Bos taurus SRP19 (Signal recognition particle 19 kDa protein) [Q3ZBG7]

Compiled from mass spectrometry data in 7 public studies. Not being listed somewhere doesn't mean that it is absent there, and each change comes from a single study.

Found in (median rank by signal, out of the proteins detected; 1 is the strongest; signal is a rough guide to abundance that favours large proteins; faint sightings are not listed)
* rumen wall	#170 of 560 (1 study)
* soft palate epithelial cells (Bos taurus with Foot-and-mouth disease virus)	#510 of 2400 (1 study)
* liver	#400 of 720 (1 study)
* anterior pituitary	#950 of 3800 (1 study)
* submandibular gland	#1400 of 3100 (1 study)
* myoblasts	#2600 of 4800 (1 study)
* kidney	#3100 of 5200 (1 study)
* granulosa cells	#2800 of 4100 (1 study)

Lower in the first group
* conventional differentiation medium vs undifferentiated myoblasts in myoblast medium [primary bovine myoblast lines derived from skeletal muscle and expanded in culture]: 1.8× (n=2)